Title: At1g10310, NADPH-dependent pterin aldehyde reductase in Arabidopsis thaliana [Q9SY73]

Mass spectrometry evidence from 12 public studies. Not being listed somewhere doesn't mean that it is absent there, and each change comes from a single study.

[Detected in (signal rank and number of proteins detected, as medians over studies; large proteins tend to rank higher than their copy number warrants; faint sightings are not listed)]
seed	no. 1800 of 7800 (1 study)
leaf	no. 2000 of 3700 (1 study)
whole plant	no. 3600 of 8500 (2 studies, 3500 to 3800)
seedling	no. 3100 of 5700 (6 studies, 2300 to 3900)
root	no. 4400 of 7800 (2 studies, 3400 to 5400)

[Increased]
leaves of 28-day-old Arabidopsis thaliana plants | pNHP2 line vs wild type | 1.5x (n=3)

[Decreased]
Arabidopsis thaliana Col-0 plants | carbon starvation vs control with carbon | quantified only in control (n=4)
Arabidopsis thaliana plants | carbon starvation vs control with carbon, in atg5 knockout | 1.6x (n=4)